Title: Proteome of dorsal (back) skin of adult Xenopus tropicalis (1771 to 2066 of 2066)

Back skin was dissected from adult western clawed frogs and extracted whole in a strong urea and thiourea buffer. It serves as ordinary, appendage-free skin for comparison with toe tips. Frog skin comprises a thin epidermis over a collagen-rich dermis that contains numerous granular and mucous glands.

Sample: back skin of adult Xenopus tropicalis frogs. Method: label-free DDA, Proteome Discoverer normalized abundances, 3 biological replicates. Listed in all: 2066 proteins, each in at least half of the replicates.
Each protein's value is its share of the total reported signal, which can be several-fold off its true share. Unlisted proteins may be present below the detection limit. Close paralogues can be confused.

rank,gene,accession,protein name,amount (ppm)
1771,kpna4,A0A6I8RYH0,Importin subunit alpha,5.7
1772,nolc1,A0A8J0STA6,nucleolar and coiled-body phosphoprotein 1 isoform X1,5.7
1773,psmb7,F7EHN5,Proteasome subunit beta,5.7
1774,stxbp2,Q6DJA6,Syntaxin binding protein 1,5.7
1775,lonp1,A0A6I8SM04,"Lon protease homolog, mitochondrial",5.7
1776,ppm1b,A0A803JAJ1,"Protein phosphatase, Mg2+/Mn2+-dependent 1B",5.7
1777,ap1m2,Q6DF04,AP-1 complex subunit mu-2,5.7
1778,gapvd1,A0A8J0R658,GTPase-activating protein and VPS9 domain-containing protein 1 isoform X1,5.7
1779,sh3bp1,A0A6I8SWA3,SH3 domain-binding protein 1,5.6
1780,txn2,Q28F90,Thioredoxin 2,5.6
1781,vsnl1,A0A803K914,Visinin-like protein 1,5.5
1782,XENTR_v90026147mg,A0A1B8Y552,Alpha-2-macroglobulin-like,5.5
1783,acadl,A0A6I8R1Y6,"Long-chain specific acyl-CoA dehydrogenase, mitochondrial",5.5
1784,cdca7l,Q6P872,Splicing factor 3B subunit 4,5.5
1785,nefh,A0A6I8QND8,Neurofilament medium polypeptide,5.5
1786,gmfg,Q5BIZ3,Glia maturation factor,5.5
1787,camk2d,A0A6I8QT10,calcium/calmodulin-dependent protein kinase,5.5
1788,clpp,F6WLE7,ATP-dependent Clp protease proteolytic subunit,5.5
1789,fnta,F7E5Z4,"Farnesyltransferase, CAAX box, alpha",5.4
1790,A0A803JZQ9,A0A803JZQ9,Poly [ADP-ribose] polymerase,5.4
1791,fus,A0A8J1IRS2,RNA-binding protein FUS isoform X3,5.4
1792,pebp1.1,A0A8J0QTJ0,phosphatidylethanolamine-binding protein 1,5.4
1793,adamts17,F7D591,Isocitrate dehydrogenase,5.4
1794,tom1l2,A0A6I8QTF6,Target of myb1 like 2 membrane trafficking protein,5.4
1795,ankrd28,A0A6I8Q470,Ankyrin repeat domain 28,5.3
1796,eps8l2,A0A6I8SGA2,EPS8-like 2,5.3
1797,slk,A0A6I8QZE3,non-specific serine/threonine protein kinase,5.3
1798,srsf12,Q66KD3,Serine-arginine repressor protein (35 kDa),5.2
1799,dazap1,A0A803KHS1,DAZ-associated protein 1,5.2
1800,acsf2,F6Z7N5,Acyl-CoA synthetase family member 2,5.2
1801,myh13,A0A803JXV6,"Myosin, heavy chain 13, skeletal muscle",5.1
1802,col4a5,A0A8J0R3V1,collagen alpha-5(IV) chain isoform X1,5.1
1803,ftmt,F6WCC8,Ferritin,5.1
1804,sumo2,Q28H04,Small ubiquitin-related modifier 2,5.1
1805,pdhx,A0A6I8RWC7,Dihydrolipoamide acetyltransferase component of pyruvate dehydrogenase complex,5.1
1806,naglu,A0A8J1JNF7,alpha-N-acetylglucosaminidase,5.1
1807,grsf1,F6TH79,G-rich RNA sequence-binding factor 1,5.1
1808,A0A5G3JDL4,A0A5G3JDL4,Carboxylic ester hydrolase,5.1
1809,kpna6,Q642T8,Importin subunit alpha,5.1
1810,sec24c,A0A7D9NMF2,"SEC24 homolog C, COPII coat complex component",5
1811,gfpt2,A0A6I8PZU9,glutamine--fructose-6-phosphate transaminase (isomerizing),5
1812,sphk2,Q6P3Q7,PDZ and LIM domain 4,5
1813,lims1,A0A6I8RE01,LIM domain-containing protein,5
1814,mob1a,A0A8J0SFN6,MOB kinase activator 1A isoform X2,5
1815,nudt21,Q28J89,Cleavage and polyadenylation specificity factor subunit 5,4.9
1816,wars1,F6VSS1,"Tryptophan--tRNA ligase, cytoplasmic",4.9
1817,clint1,F6XMH8,Clathrin interactor 1,4.9
1818,lrrc40,A0A6I8RB40,Leucine-rich repeat-containing protein 40,4.8
1819,rab29,A0A803JMI9,Nuclear casein kinase and cyclin-dependent kinase substrate 1,4.8
1820,LOC100145591,B1H3B0,maleylacetoacetate isomerase,4.8
1821,vwf,A0A6I8Q175,von Willebrand factor,4.8
1822,hspa14,A0A6I8RA37,Heat shock 70 kDa protein 14,4.8
1823,apeh,F7EDX7,Acylamino-acid-releasing enzyme,4.7
1824,naa15,B3DLA3,"N-alpha-acetyltransferase 15, NatA auxiliary subunit",4.7
1825,ewsr1,Q6DJQ4,RNA-binding protein EWS isoform X1,4.7
1826,apip,A0A6I8SHU1,Methylthioribulose-1-phosphate dehydratase,4.7
1827,ppp6r1,A0A6I8QE38,Protein phosphatase 6 regulatory subunit 1,4.7
1828,paip2b,A0A803JUP8,DDRGK domain-containing protein 1,4.7
1829,mbp,F6QFU6,Myelin basic protein,4.7
1830,diaph2,A0A8J1IQ35,protein diaphanous homolog 2 isoform X2,4.7
1831,MGC76092,A0A8J1IL19,Uncharacterized protein LOC394917 isoform X2,4.7
1832,eps15l1,A0A6I8RBE5,Epidermal growth factor receptor pathway substrate 15-like 1,4.6
1833,rcn1,A0A803KK37,Reticulocalbin 1,4.6
1834,mmp9.1,Q6DF16,Matrix metalloproteinase-9,4.6
1835,slc39a7,A0A7D9NJU8,Solute carrier family 39 member 7,4.6
1836,A0A803J363,A0A803J363,Glucosylceramidase,4.6
1837,mhc2-dcb,Q5M8Y9,Ig-like domain-containing protein,4.6
1838,nectin1,A0A8J0T2Q7,nectin-1 isoform X3,4.6
1839,rab23,Q4KML3,"RAB23, member RAS oncogene family",4.6
1840,ogt,A0A6I8SUJ2,UDP-N-acetylglucosamine--peptide N-acetylglucosaminyltransferase 110 kDa subunit,4.6
1841,cox6c,Q5U402,Cytochrome c oxidase subunit 6C,4.6
1842,arhgap17,A0A6I8SLI4,Rho GTPase-activating protein 17,4.5
1843,npc2,A0A5S6LDJ9,NPC intracellular cholesterol transporter 2,4.5
1844,ccdc6,F7C8E0,Coiled-coil domain containing 6,4.5
1845,hsp90aa1.1,A0A6I8R8M6,Heat shock protein 90kDa alpha family class A member 1,4.5
1846,cadm3,A0A6I8QUF1,Cell adhesion molecule 3,4.5
1847,uap1,Q5XGE5,UDP-N-acetylglucosamine pyrophosphorylase 1,4.5
1848,rab32,Q5M8K1,Ras-related protein Rab,4.5
1849,XENTR_v90027272mg,A0A1B8Y300,ribose-5-phosphate isomerase,4.5
1850,slc25a4,Q6P7N0,ADP/ATP translocase,4.4
1851,snx9,A0A6I8R3Q1,Sorting nexin,4.4
1852,gemin7,Q28F59,Novel protein orthologous to chromosome 6 open reading frame 55,4.4
1853,klf8,F6U4S8,"Coiled-coil domain-containing protein 90B, mitochondrial",4.4
1854,elavl1,A0A6I8RQW5,ELAV-like protein,4.4
1855,smad2,Q5U4Q3,Mothers against decapentaplegic homolog,4.4
1856,casp6,F6R1R1,Caspase-6,4.4
1857,naga,Q0P4I8,Alpha-galactosidase,4.4
1858,adprs,Q28FQ6,ADP-ribosylhydrolase ARH3,4.4
1859,csde1,A0A6I8QCF3,Cold shock domain containing E1,4.4
1860,nup62,A0A803JL64,Nucleoporin 62kDa,4.3
1861,acsl3,A0JPA8,LOC100036652 protein,4.3
1862,ppp3cc,F6YU78,Serine/threonine-protein phosphatase,4.3
1863,atp1a2,A4IIS7,Sodium/potassium-transporting ATPase subunit alpha,4.3
1864,cfh,A0A803JPN9,Complement factor H,4.3
1865,aldh16a1,F6WD75,Aldehyde dehydrogenase 16 family member A1,4.3
1866,XB5846730,A0A803JE49,Provisional ortholog of nicotinamide N-methyltransferase,4.3
1867,myo1e.2,Q5XGG7,"Myosin IE, gene 2",4.2
1868,mob4,A0A803J256,"MOB family member 4, phocein",4.2
1869,acaa1,A0A7D9NJK6,Acetyl-CoA acyltransferase 1,4.2
1870,cuta,F7BR45,CutA divalent cation tolerance homolog,4.2
1871,idi1,Q5M8E5,isopentenyl-diphosphate Delta-isomerase,4.2
1872,wdr26,A0A6I8S238,WD repeat-containing protein 26,4.2
1873,psmd4,A0A803K6G3,26S proteasome non-ATPase regulatory subunit 4,4.2
1874,pcsk6,A0A7D9NJT7,Proprotein convertase subtilisin/kexin type 6,4.2
1875,colgalt1,A0A6I8RI28,Collagen beta(1-O)galactosyltransferase 1,4.2
1876,naxd,A0A8J0S7L8,ATP-dependent (S)-NAD(P)H-hydrate dehydratase,4.2
1877,agmat-prov,Q5HZU7,Agmat-prov protein,4.2
1878,pabpn1,Q6NVP7,Polyadenylate-binding protein 2,4.1
1879,cbr1.1,F6QPA0,carbonyl reductase (NADPH),4.1
1880,iqgap2,F7AKQ1,IQ motif-containing GTPase-activating protein 2,4.1
1881,acan,A0A8J1JB45,aggrecan core protein isoform X2,4.1
1882,fnbp1l,A0A6I8SDB9,Formin-binding protein 1-like,4.1
1883,vbp1,F6WTZ4,Prefoldin subunit 3,4.1
1884,selenow2,A0A8J0QH51,selenoprotein W2,4.1
1885,LOC100492000,F6X1J1,Fish-egg lectin-like,4
1886,ipmk,Q6P2Y4,Peptidyl-prolyl cis-trans isomerase,4
1887,ap3s2,A0A6I8R572,Arpin,4
1888,cad,F7CX88,CAD protein,4
1889,XENTR_v900304111mg,A0A1B8XX17,Nuclear mitotic apparatus protein 1,4
1890,arl8b,A0A6I8SH59,ADP ribosylation factor like GTPase 8B,4
1891,LOC100496035,A0A8J0SWH6,Uncharacterized protein LOC100496035,4
1892,dbt,Q28E15,Dihydrolipoamide acetyltransferase component of pyruvate dehydrogenase complex,4
1893,cpz,A0A1B8Y8J4,Carboxypeptidase Z,4
1894,umps,A0A803J3X1,Uridine 5'-monophosphate synthase,3.9
1895,tpp1,A0A803JGM7,Tripeptidyl-peptidase 1,3.9
1896,crabp2,Q6DEX2,Cellular retinoic acid-binding protein 2,3.9
1897,urod,Q28J36,Uroporphyrinogen decarboxylase,3.9
1898,eif2b1,Q28D56,Translation initiation factor eIF-2B subunit alpha,3.8
1899,thrap3,Q28J98,Thyroid hormone receptor-associated protein 3,3.8
1900,taf15,Q6GLD1,MGC69517 protein,3.8
1901,gpx8,A0A6I8RTC3,Glutathione peroxidase,3.8
1902,rae1,A0A803KB59,Rae1 protein homolog,3.7
1903,rap1gds1,A0A6I8R1L2,"RAP1, GTP-GDP dissociation stimulator 1",3.7
1904,LOC100486242,A0A6I8QAH5,Tyrosinase-like,3.7
1905,camk2b,A0A8J0SIZ8,calcium/calmodulin-dependent protein kinase,3.7
1906,A0A803JQG9,A0A803JQG9,Poly [ADP-ribose] polymerase,3.7
1907,krt12,B0BMI8,Krt12 protein,3.7
1908,grn,Q28CM0,Granulin,3.6
1909,pgm3,F7E0J9,Phosphoacetylglucosamine mutase,3.6
1910,sumf1,Q28H18,Sulfatase-modifying factor 1,3.6
1911,acss2.1,A0A6I8SLN0,propionate--CoA ligase,3.6
1912,htatip2,Q6DJ19,HIV-1 Tat interactive protein 2,3.6
1913,cltb,Q5XGH5,Clathrin light chain,3.6
1914,A0A803JMZ8,A0A803JMZ8,GST N-terminal domain-containing protein,3.5
1915,ctnnbl1,A0A8J0SYR6,beta-catenin-like protein 1 isoform X1,3.5
1916,arhgap1,Q66IH1,Arhgap1 protein,3.5
1917,lamb2,A0A6I8R8X6,Laminin subunit beta 2,3.5
1918,LOC100495931,A0A8J0SZF3,E3 ubiquitin-protein ligase TRIM7,3.4
1919,pole3,Q28J93,DNA polymerase epsilon subunit 3,3.4
1920,galk1,F6W018,Galactokinase 1,3.4
1921,exosc7,Q28JA6,Exosome component 7,3.4
1922,XENTR_v90028440mg,A0A1B8Y0A0,tryptophan 5-monooxygenase,3.4
1923,myh3,Q6DIX8,"Myosin, heavy polypeptide 2, skeletal muscle, adult",3.4
1924,hsbp1,Q5I0S3,Heat shock factor-binding protein 1,3.3
1925,hagh,G1K3C6,"Hydroxyacylglutathione hydrolase, mitochondrial",3.3
1926,pak1,A0A6I8QV13,non-specific serine/threonine protein kinase,3.3
1927,cdk5,A0A6I8QEU0,Cyclin-dependent kinase 5,3.3
1928,eif4g3,F7DMA2,"Eukaryotic translation initiation factor 4 gamma, 3",3.3
1929,nup93,A0A6I8QX63,Nuclear pore complex protein Nup93,3.3
1930,prpsap2,A0A6I8RG42,Phosphoribosyl pyrophosphate synthase-associated protein 2,3.2
1931,izumo1r,F6X5A6,"IZUMO1 receptor, JUNO",3.2
1932,pitpna,A4IH89,Phosphatidylinositol transfer protein alpha,3.2
1933,inpp1,B0JZU3,"3-hydroxyisobutyryl-CoA hydrolase, mitochondrial",3.1
1934,tubal3.1,A0A803KHY9,Tubulin alpha chain,3.1
1935,ahcyl1,A0A6I8SLQ3,Adenosylhomocysteinase like 1,3.1
1936,ablim1,A0A8J1JW81,actin-binding LIM protein 1 isoform X5,3.1
1937,LOC394897,Q6P306,Carboxylic ester hydrolase,3
1938,emc8,Q6P4M9,COX4 neighbor,3
1939,nfs1,F7CA14,"Cysteine desulfurase, mitochondrial",3
1940,ranbp3,Q6DJQ7,Ran-binding protein 3,3
1941,sowahd,Q66IK3,DnaJ heat shock protein family (Hsp40) member B1,3
1942,acin1,A0A8J0SCC3,apoptotic chromatin condensation inducer in the nucleus,3
1943,hypk,A0A6I8Q906,Huntingtin interacting protein K,3
1944,proc,A0A6I8S8S7,"Protein C, inactivator of coagulation factors Va and VIIIa",3
1945,magoh,A0A8J0QID3,protein mago nashi homolog,3
1946,tatdn1,A0A6I8T2A4,TatD DNase domain-containing 1,2.9
1947,nif,F7DGZ7,Low molecular weight Neuronal intermediate filament,2.9
1948,LOC100485203,A0A803K5B1,Vacuolar fusion protein MON1 homolog B,2.9
1949,dera,Q6DJ88,deoxyribose-phosphate aldolase,2.9
1950,f10,Q5FW21,MGC107878 protein,2.9
1951,lman2l,Q0VA66,Lman2l protein,2.9
1952,mgll,A0A8J0SKC5,monoglyceride lipase isoform X2,2.8
1953,actl6a,A0A6I8S7U4,Actin like 6A,2.8
1954,ncoa5,A0A803J634,Nuclear receptor coactivator 5,2.8
1955,colec12,A0A803JBC7,Collectin-12,2.8
1956,flii,A0A6I8PQP3,FLII actin remodeling protein,2.8
1957,nxn,F6R3E0,Nucleoredoxin,2.8
1958,tfrc,B3DL47,Transferrin receptor protein 1,2.8
1959,aimp1,A0A6I8R5J3,Aminoacyl tRNA synthetase complex-interacting multifunctional protein 1,2.8
1960,nfu1,A0A803KHA8,"NFU1 iron-sulfur cluster scaffold homolog, mitochondrial",2.8
1961,ddi2,A0A803JK76,Protein DDI1 homolog 2,2.7
1962,tomm40,A0A803KJF9,Mitochondrial import receptor subunit TOM40 homolog,2.7
1963,gnaq,K9J7P8,"Guanine nucleotide-binding protein (G protein), q polypeptide",2.7
1964,ap1g1,A0A8J0STD6,AP-1 complex subunit gamma,2.7
1965,pds5b,A9UMH0,LOC100135353 protein,2.7
1966,anp32b,A0A8J0SND7,acidic leucine-rich nuclear phosphoprotein 32 family member B isoform X1,2.6
1967,snrpb,Q6NX14,Small nuclear ribonucleoprotein-associated protein,2.6
1968,myo1a,A0A6I8RA63,Myosin IA,2.6
1969,nxf1,A0A6I8RPS2,Nuclear RNA export factor 1,2.6
1970,napg,A0A6I8Q1V6,"N-ethylmaleimide-sensitive factor attachment protein, gamma",2.5
1971,echdc2,A0A6I8RM35,Enoyl-CoA hydratase domain containing 2,2.5
1972,lancl1,Q28ES9,LanC lantibiotic synthetase component C-like 1 (Bacterial),2.5
1973,samm50,Q6P806,Sorting and assembly machinery component 50 homolog,2.5
1974,col9a1,A0A803KF91,"Collagen, type IX, alpha 1",2.5
1975,polr1c,A0A8J1JIL0,DNA-directed RNA polymerases I and III subunit RPAC1,2.5
1976,vat1l,A0JM50,Vesicle amine transport 1-like,2.5
1977,metap2,Q28F92,Methionine aminopeptidase 2,2.5
1978,mri1,Q0VFN1,Methylthioribose-1-phosphate isomerase,2.5
1979,itpa,A0A6I8SWT3,Inosine triphosphate pyrophosphatase,2.5
1980,pip5k1b,A0A6I8Q3Y8,"Phosphatidylinositol-4-phosphate 5-kinase, type I, beta",2.4
1981,hsd17b4,A0A803KGH0,peroxisomal multifunctional enzyme type 2,2.4
1982,ociad2,Q28G09,Novel protein similar to ovarian carcinoma immunoreactive antigen (OCIA),2.4
1983,LOC113465273,A0A8J0QHV8,Uncharacterized protein LOC113465273,2.4
1984,kctd15,Q6P3P4,BTB/POZ domain-containing protein kctd15,2.4
1985,poglut3,B1WAZ1,LOC100145729 protein,2.4
1986,pmm1,A8E4X1,Phosphomannomutase,2.4
1987,vps4b,A0A6I8R1E6,vesicle-fusing ATPase,2.4
1988,atox1,Q28BN1,ATX1 antioxidant protein 1 homolog (Yeast),2.3
1989,nipsnap2,Q28CB8,Glioblastoma amplified sequence,2.3
1990,ipo4,A0A6I8R2K3,Importin 4,2.3
1991,fech,A0A6I8SZE3,Ferrochelatase,2.3
1992,inf2,A0A8J1ILQ8,inverted formin-2 isoform X4,2.3
1993,A0A803JPF2,A0A803JPF2,Mitochondrial ribosomal protein L12,2.3
1994,adrm1,Q6P877,Proteasomal ubiquitin receptor ADRM1,2.3
1995,krasl,F7EC26,Kirsten rat sarcoma viral oncogene homolog,2.3
1996,lrrfip2,A0A8J1JPZ0,leucine-rich repeat flightless-interacting protein 2 isoform X9,2.2
1997,lrba,A0A8J0QNC3,lipopolysaccharide-responsive and beige-like anchor protein,2.2
1998,rala,Q28CF3,small monomeric GTPase,2.2
1999,gnao1,A0A803KFL6,G protein subunit alpha o1,2.2
2000,ctcf,A0A6I8Q146,CCCTC-binding factor,2.1
2001,afdn,A0A6I8QYW5,"Afadin, adherens junction formation factor",2.1
2002,nt5e,A0A6I8T2Q0,5'-nucleotidase,2.1
2003,ech1,Q28H32,"Enoyl coenzyme A hydratase 1, peroxisomal",2.1
2004,por,A0A6I8QEP3,NADPH--cytochrome P450 reductase,2.1
2005,stk24,B3DL35,LOC100170450 protein,2
2006,p4ha2,A0A8J0SI76,procollagen-proline 4-dioxygenase,2
2007,smc1a,A0A6I8STG1,Structural maintenance of chromosomes protein,2
2008,ppp2r2d,A0A6I8PQF4,Serine/threonine-protein phosphatase 2A 55 kDa regulatory subunit B,2
2009,ppp4c,Q6P861,Serine/threonine-protein phosphatase 4 catalytic subunit,2
2010,rcc2,F7CH81,Regulator of chromosome condensation 2,2
2011,srrm1,A0A8J1J4V9,serine/arginine repetitive matrix protein 1 isoform X2,1.9
2012,mapk13,A0A8J1J105,Mitogen-activated protein kinase 13,1.9
2013,xrcc6,Q6DJB1,Thyroid autoantigen 70kDa (Ku antigen),1.9
2014,osbpl2,A0A803KCN1,Oxysterol-binding protein,1.9
2015,gps1,A0A6I8Q212,COP9 signalosome complex subunit 1 isoform X1,1.9
2016,ctsv,Q28HS7,Cathepsin L2,1.8
2017,rhoc,Q28HZ4,Novel Rho protein,1.8
2018,mcee,A0A803JSN8,Methylmalonyl-CoA epimerase,1.8
2019,smarcc1,A0A8J0QYB8,SWI/SNF complex subunit SMARCC1,1.8
2020,noxa1,F6ZKH5,NADPH oxidase activator 1,1.7
2021,tmod2,F7E7B8,LOC100127704 protein,1.7
2022,rab8a,A0A803K2C5,"RAB8A, member RAS oncogene family",1.7
2023,stk3,F6ZX81,non-specific serine/threonine protein kinase,1.7
2024,atp6v1g1,Q6DFN3,V-type proton ATPase subunit G,1.7
2025,dcps,F7CC42,m7GpppX diphosphatase,1.7
2026,A0A803JUZ5,A0A803JUZ5,Plakophilin-2,1.6
2027,angptl7,F6ZRY2,Angiopoietin like 7,1.6
2028,nap1l4,Q0IHT8,Nucleosome assembly protein 1-like 4,1.6
2029,dab2,A0A6I8RBX7,"Dab, mitogen-responsive phosphoprotein, homolog 2",1.5
2030,chad,F6Z775,Chondroadherin,1.5
2031,afg3l2,A0JM92,AFG3-like AAA ATPase 2,1.5
2032,rbfox2,A0A8J0SJX3,RNA binding protein fox-1 homolog,1.5
2033,myo6,A0A6I8SDP6,Unconventional myosin-VI,1.5
2034,ttc38,A0A1B8Y383,Tetratricopeptide repeat protein 38,1.5
2035,polr2c,Q6P7Y7,DNA-directed RNA polymerase II subunit RPB3,1.4
2036,papln,A0A6I8S0G6,"Papilin, proteoglycan-like sulfated glycoprotein",1.4
2037,angptl2,A4IH09,Angptl2 protein,1.4
2038,cops2,Q5EB36,COP9 signalosome complex subunit 2,1.4
2039,hnrnpr,A0A8J0QQ94,heterogeneous nuclear ribonucleoprotein R isoform X2,1.4
2040,acad10,A0A6I8R2L6,Acyl-CoA dehydrogenase family member 10,1.4
2041,eif5b,A0A6I8QBL0,Eukaryotic translation initiation factor 5B,1.4
2042,bag5,B4F6N8,BAG cochaperone 5,1.4
2043,MGC147490,Q05AR2,Uncharacterized protein LOC780335,1.3
2044,abca10,F6PPE6,ATP-binding cassette sub-family A member 8-B,1.3
2045,LOC100485344,A0A8J1IN71,Prostaglandin reductase 1,1.3
2046,nit2,B5DET5,Nit2 protein,1.3
2047,hdhd1a1,Q28I61,Haloacid dehalogenase-like hydrolase domain containing 1A,1.3
2048,hsph1,A0A8J0QI07,Heat shock protein 105 kDa,1.3
2049,rpa1,A0A6I8Q301,Replication protein A subunit,1.3
2050,A0A803KBR1,A0A803KBR1,NTR domain-containing protein,1.1
2051,ppp6r3,A0A6I8QWR7,Protein phosphatase 6 regulatory subunit 3,1.1
2052,ppp6c,Q28GT8,Serine/threonine-protein phosphatase,1.1
2053,smarcc2,A0A6I8S7N2,SWI/SNF complex subunit SMARCC2 isoform X3,1
2054,tradd,A0A6I8PY50,Tumor necrosis factor receptor type 1-associated DEATH domain protein,1
2055,itpka,A0A7D9NMB9,Kinase,0.97
2056,LOC100491968,A0A6I8PQY9,Complement C3,0.96
2057,tjp1,F7AQ54,Tight junction protein 1,0.96
2058,irf2bpl,F7ASH9,Interferon regulatory factor 2-binding protein-like,0.96
2059,pmpcb,Q28C90,Peptidase (Mitochondrial processing) beta,0.89
2060,LOC100145082,A0A803JBB7,Sulfotransferase,0.84
2061,mcm7,Q6NX31,DNA replication licensing factor mcm7,0.75
2062,ampd3,Q561K1,AMP deaminase,0.71
2063,asl,A9JTM9,LOC100127798 protein,0.64
2064,osbpl6,A0A6I8Q270,Oxysterol-binding protein,0.61
2065,myl4,A4IH22,LOC100124786 protein,0.47
2066,dnajb6,G1K3K0,DnaJ homolog subfamily B member 6,0.3